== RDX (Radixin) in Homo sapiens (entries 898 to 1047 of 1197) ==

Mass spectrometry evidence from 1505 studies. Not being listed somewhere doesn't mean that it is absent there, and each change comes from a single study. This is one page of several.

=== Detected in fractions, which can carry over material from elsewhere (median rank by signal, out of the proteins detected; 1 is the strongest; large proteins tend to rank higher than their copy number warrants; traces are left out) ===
- NLF cells, plasma membrane; rank 440 of 4300 (1 study)
- HNSCC cell lines, culture medium; rank 370 of 3000 (1 study)
- liver, RIPA-soluble fraction; rank 330 of 2200 (1 study)
- H1703 cells, culture medium; rank 230 of 1100 (1 study)
- white matter, extracellular vesicles; rank 420 of 3500 (1 study)
- fibroblasts, cytosol (Homo sapiens with Murine respirovirus); rank 550 of 5900 (1 study)
- cerebral cortex, synaptoneurosomes; rank 530 of 5400 (1 study)
- cardiac progenitor cells, extracellular vesicles; rank 260 of 1300 (1 study)
- myotubes, culture medium; rank 370 of 2500 (1 study)
- K562 cells, extracellular vesicles; rank 310 of 1700 (2 studies, 190 to 430)
- JEG-3 cells, extracellular vesicles (Homo sapiens with Zika virus); rank 300 of 1600 (1 study)
- red blood cells, membranes; rank 250 of 1100 (1 study)
- H522 cells, culture medium; rank 280 of 1300 (1 study)
- kidney organoids, cellular fraction; rank 510 of 4100 (1 study)
- ASC52telo cells, extracellular vesicles; rank 490 of 3700 (1 study)
- fibroblasts, cytosol; rank 630 of 6100 (1 study)
- retina, lysis buffer extract; rank 540 of 4400 (1 study)
- blood plasma, depleted of abundant proteins; rank 410 of 2600 (2 studies, 380 to 450)
- Huh7 cells, culture medium; rank 310 of 1400 (1 study)
- H1975 cells, culture medium; rank 280 of 1200 (1 study)
- ARPE-19 cells, late endosomes; rank 410 of 2400 (1 study)
- retinal pigment epithelium, mitochondria-enriched fraction; rank 540 of 4100 (1 study)
- bone marrow mesenchymal stromal cells, culture medium; rank 380 of 1900 (1 study)
- glioblastoma cells, culture medium; rank 410 of 2300 (2 studies, 400 to 420)
- Ewing sarcoma xenograft tumors, plasma membrane (Homo sapiens with Mus musculus); rank 370 of 1800 (1 study)
- appendix, lysosome-enriched fraction; rank 400 of 2100 (1 study)
- HEK293 cells, mitochondria; rank 510 of 3400 (5 studies, 260 to 1500)
- JEG-3 cells, extracellular vesicles; rank 350 of 1600 (1 study)
- ascites, extracellular vesicles; rank 340 of 1500 (1 study)
- 3D bone model, culture medium; rank 420 of 2300 (1 study)
- cancer-associated myofibroblasts, culture medium; rank 290 of 1000 (1 study)
- brain, extracellular vesicles; rank 440 of 2400 (2 studies, 300 to 590)
- stem cells from human exfoliated deciduous teeth, culture medium; rank 420 of 2100 (1 study)
- OE21 cells, culture medium; rank 320 of 1200 (1 study)
- MDA-MB-231 cells, extracellular vesicles; rank 390 of 1800 (6 studies, 95 to 550)
- keratinocytes, culture medium; rank 340 of 1400 (2 studies, 300 to 380)
- A549 cells, late endosomes (Homo sapiens with Influenza A virus); rank 780 of 7200 (1 study)
- MIA PaCa-2 cells, culture medium; rank 460 of 2500 (3 studies, 260 to 640)
- fetal cortex cerebroids, cellular CHAPS-soluble fraction; rank 480 of 2700 (1 study)
- SW480 cells, culture medium; rank 560 of 3700 (2 studies, 550 to 570)
- angular gyrus, sarkosyl-insoluble fraction; rank 590 of 4000 (1 study)
- dental pulp stem cells, culture medium; rank 450 of 2300 (1 study)
- HUVEC, culture medium; rank 520 of 3100 (1 study)
- HCT116 cells, culture medium; rank 460 of 2400 (2 studies, 450 to 470)
- HEK293F cells, microsomes; rank 570 of 3500 (1 study)
- K562 cells, lysosomes; rank 590 of 3700 (1 study)
- HaCaT cells, culture medium; rank 320 of 1100 (1 study)
- HEK293 cells, nucleoplasm; rank 620 of 4000 (1 study)
- virions (Zaire ebolavirus with Homo sapiens); rank 570 of 3300 (1 study)
- MIA PaCa-2 cells, soluble fraction; rank 450 of 2000 (1 study)
- glioblastoma cells, mitochondria-associated membranes; rank 880 of 7500 (1 study)
- liver, microsomes; rank 630 of 3800 (1 study)
- HS-5 cells, culture medium; rank 440 of 1900 (1 study)
- MDA-MB-231 cells, membranes; rank 670 of 4300 (1 study)
- LoVo cells, culture medium; rank 470 of 2100 (1 study)
- liver, low-speed pellet; rank 640 of 3600 (1 study)
- SiHa cells, cytoplasm; rank 510 of 2200 (1 study)
- MDA-MB-231 cells, sheddome supernatant; rank 500 of 2100 (1 study)
- retina, RIPA buffer extract; rank 740 of 4600 (1 study)
- foreskin fibroblasts, nucleus; rank 740 of 4500 (1 study)
- HEK293F cells, cytoplasm; rank 860 of 5700 (1 study)
- IMR-90 cells, soluble fraction; rank 950 of 7100 (1 study)
- U2OS cells, mitochondrial membranes; rank 690 of 3600 (1 study)
- glomerulus, cellular fraction; rank 550 of 2300 (1 study)
- HEK293 cells, soluble fraction; rank 760 of 4300 (1 study)
- HT-29 cells, extracellular vesicles; rank 560 of 2300 (1 study)
- MDA-MB-468 cells, culture medium; rank 590 of 2400 (1 study)
- U2OS cells, microtubule-enriched residue; rank 660 of 2800 (1 study)
- COLO 205 cells, extracellular vesicles; rank 580 of 2100 (1 study)
- BEAS-2B cells, cytoplasm; rank 800 of 3800 (1 study)
- MDA-MB-231 cells, cytosol; rank 840 of 4200 (1 study)
- Man-13 embryonic stem cells, culture medium; rank 630 of 2300 (1 study)
- PC-3 cells, extracellular vesicles; rank 630 of 2300 (2 studies, 200 to 1100)
- MDA-MB-231 cells, nucleus; rank 900 of 4600 (1 study)
- fibroblasts, nucleus; rank 1100 of 6600 (1 study)
- SK-N-BE(2)-C cells, plasma membrane; rank 980 of 4900 (1 study)
- fibroblasts, nucleus (Homo sapiens with Murine respirovirus); rank 1200 of 6600 (1 study)
- kidney organoids, extracellular matrix; rank 850 of 3500 (1 study)
- NB-EBC1 cells, plasma membrane; rank 1000 of 5000 (1 study)
- virions (Human betaherpesvirus 5 with Homo sapiens); rank 780 of 2800 (1 study)
- Kelly cells, plasma membrane; rank 880 of 3400 (1 study)
- foreskin fibroblasts, cytoplasm; rank 1300 of 5900 (1 study)
- HCT116 cells, nucleus; rank 1200 of 4700 (1 study)
- rhabdomyosarcoma cells, membranes; rank 1200 of 4500 (1 study)
- HEK293F cells, nucleus; rank 1500 of 5100 (1 study)
- cerebral cortex, microvessels; rank 1600 of 6100 (1 study)

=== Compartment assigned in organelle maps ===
- cytoplasm; MRC-5 cells, fibroblasts, HCT116 cells

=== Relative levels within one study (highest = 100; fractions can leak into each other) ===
- thyroid cancer cells 100, ovary cancer cell lines 83, kidney cancer cell lines 74, soft tissue cancer cell lines 69, down to large intestine cancer cell lines 26
- MCF7 cells 100, HCC1187 cells 85, HCC1569 cells 70, SK-BR-3 cells 65, down to LCC2 cells 38
- MCF7 cells 100, BT-20 cells 88, T47D cells 81, CAL-51 cells 75, down to SUM149PT cells 53
- HCC1937 cells 100, MDA-MB-231 cells 96, MDA-MB-468 cells 79, SUM185PE cells 70, down to HCC2157 cells 35
- neural progenitor cells 100, induced pluripotent stem cells 39, cortical neurons 32
- embryoid bodies 100, foreskin fibroblasts 96, induced pluripotent stem cells 57
- induced pluripotent stem cells 100, HT-29 cells 53, RKO cells 6
- KG-1a cells 100, SET-2 cells 94, HEL92.1.7 cells 92, ME-1 cells 83, down to Kasumi-1 cells 20
- SH-4 cells 100, SK-MEL-1 cells 86, RPMI-7951 cells 83, SK-MEL-3 cells 68, down to A375 cells 43
- TANOUE cells 100, COG-LL-356h cells 79, CCRF-SB cells 76, TALL-104 cells 70, down to DND-41 cells 16
- COR-L24 cells 100, TT cells 47, SU.86.86 cells 47, KYSE-270 cells 15
- foreskin fibroblasts 100, embryonic stem cells 38, 2102Ep cells 36
- lateral ganglionic eminence 100, medial ganglionic eminence 100, dorsal subventricular zone 78, striatum 69, down to cerebral cortex 29
- Caco-2 cells membranes 100
- HFE cells 100, NUGC cells 20, MKN cells 19
- fractions of trophectoderm stem cells: extracellular vesicles 100, whole 20, nanovesicles 11
- CAL-33 cells 100, Jurkat cells 82, SK-N-AS cells 51, HEK293T cells 41
- SNU-182 cells 100, SNU-387 cells 71, HuH-6 cells 51, PLC/PRF/5 cells 37, down to HepG2 cells 14
- MCF7 cells 100, NCI-H1975 cells 52, BLM cells 45, LPS141 cells 42, down to Jurkat cells 7
- SW1990 cells 100, Panc 10.05 cells 85, PANC-1 cells 51, MIA PaCa-2 cells 40, down to HPAC cells 20
- A549 cells 100, MCF7 cells 91, GAMG cells 63, U2OS cells 50, down to RKO cells 1
- SNU-182 cells 100, SNU-387 cells 71, Huh-6 cells 52, PLC/PRF/5 cells 37, down to HepG2 cells 14
- NCI-H1437 cells culture medium 100, NCI-H1975 cells culture medium 49, NCI-H23 cells culture medium 35
- KURAMOCHI cells 100, SK-OV-3 cells 90, IGROV1 cells 68, JHOC-5 cells 66, down to CaOV3 cells 24
- red blood cells 100, reticulocytes 68, bone marrow reticulocytes 50
- gastric tumor tissue immune cells 100, gastric tumor stroma 71, gastric tumor tissue 36
- fractions of HEK293T cells: whole 100, microsomes 72, REEP5-positive ER membrane vesicles 35
- fractions of MDA-MB-231 cells: large extracellular vesicles 100, motile vesicles 87, small extracellular vesicles 59, blebbisomes 40

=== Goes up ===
- dexamethasone (1 µM, 48 h) vs untreated, in human A549 lung adenocarcinoma cells: 1.5× (n=4)
- about 31-33 weeks vs about 20 weeks of gestation, in albumin-depleted amniotic fluid from pregnant women: 1.4× (n=7)
- term vs second trimester gestation, in extracellular vesicles isolated from human amniotic fluid: 2.7× (n=6)
- Crohn's disease affected area vs control, in ascending colon biopsies from pediatric patients: 1.9× (n=32)
- ulcerative colitis affected area vs control, in ascending colon biopsies from pediatric patients: 2.2× (n=30)
- EBV infection (14 days) vs uninfected, in primary B cells isolated from human peripheral blood and cultured: 1.5× (n=3)
- EBV infection (28 days) vs uninfected, in primary B cells isolated from human peripheral blood and cultured: 1.7× (n=3)
- COVID-19 patients vs healthy controls, in high-abundance-protein-depleted serum from adult humans: 1.3× (n=7)
- c9+FTLD-TDP vs healthy control, in brain tissue from human donors: 1.6× (n=10)
- SARS-CoV-2 infection (24 h) vs mock, in human Calu-3 cells: 1.5× (n=3)
- day 43 vs day 0 of differentiation, in human cerebral organoids derived from stem cells: 1.4× (n=4)
- day 70 vs day 0 of differentiation, in human cerebral organoids derived from stem cells: 1.5× (n=4)
- day 120 vs day 0 of differentiation, in human cerebral organoids derived from stem cells: 1.5× (n=4)
- embryoid bodies vs iPSCs, in embryoid bodies differentiated from human hi12 iPSCs vs human hi12 induced pluripotent stem cells: 1.7× (n=3)
- embryoid body differentiation vs undifferentiated stem cells, in embryoid bodies differentiated from human HS980 embryonic stem cells vs human HS980 embryonic stem cells: 1.6× (n=3)
- cerebral amyloid angiopathy vs non-demented controls (Braak 0-3), in frontal cortex tissue homogenates from human donors: 1.6× (n=5)
- 5 µM FRB44 vs untreated, in patient-derived GNS166 glioma stem cells cultured as adherent neural stem cell cultures: 1.5× (n=4)
- gefitinib-resistant HCC827/GR vs parental HCC827, in human HCC827 lung adenocarcinoma cells: 2.3× (n=3)
- TSPAN2 overexpression vs CD63 overexpression, in extracellular vesicles from human HEK-293T cells: 1.9× (n=3)
- AIFM1 knockout vs wild type, in AIFM1 complex size-exclusion fractions (100-200 kDa) of lysates from human HEK293T cells: quantified only in AIFM1 KO (n=4)
- day 12 of hepatogenic differentiation vs day 0 undifferentiated, in human induced pluripotent stem cells undergoing hepatogenic differentiation: 2.9× (n=4)
- day 12 of HC3X differentiation vs day 0 undifferentiated, in human induced pluripotent stem cells undergoing hepatogenic differentiation: 2.5× (n=4)
- day 20 of HC3X differentiation vs day 0 undifferentiated, in human induced pluripotent stem cells undergoing hepatogenic differentiation: 2.1× (n=4)
- miR-940 overexpression vs control pre-miR transfection, in human HT-1080 fibrosarcoma cells: 1.9× (n=4)
- Zika virus infection vs mock, in empty-vector control cells, in human Huh7.5 hepatoma cells transduced with lentivirus: 1.8× (n=4)
- dengue virus 2 infection vs mock, in empty-vector control cells, in human Huh7.5 hepatoma cells transduced with lentivirus: 1.6× (n=5)
- replicative senescent vs proliferative, both ATP-supplemented, in NP-40-insoluble fraction of human IMR90 lung fibroblasts: 1.6× (n=4)
- induced hepatocytes vs iPSCs, both control, in induced hepatocytes differentiated from human iPSCs in culture vs human induced pluripotent stem cells: 2.3× (n=5)
- day 4 vs day 0 of neuronal differentiation, in H9 human embryonic stem cells differentiating into induced neurons by NGN2 induction: 1.5× (n=2)
- day 6 vs day 0 of neuronal differentiation, in H9 human embryonic stem cells differentiating into induced neurons by NGN2 induction: 1.5× (n=2)
- day 10 vs day 0 of neuronal differentiation, in H9 human embryonic stem cells differentiating into induced neurons by NGN2 induction: 1.3× (n=2)
- day 12 vs day 0 of neuronal differentiation, in H9 human embryonic stem cells differentiating into induced neurons by NGN2 induction: 1.5× (n=2)
- ATG12 knockout vs wild type, in day-12 induced neurons derived from human H9 embryonic stem cells: 1.9× (n=3)
- day 60 vs day 5 of maturation, cTnC D65A mutant, in human iPSC-derived cardiomyocytes: 2.1× (n=3)
- day 17 of differentiation vs day 0, in human induced pluripotent stem cells differentiated into keratinocytes in culture: 3.7× (n=5)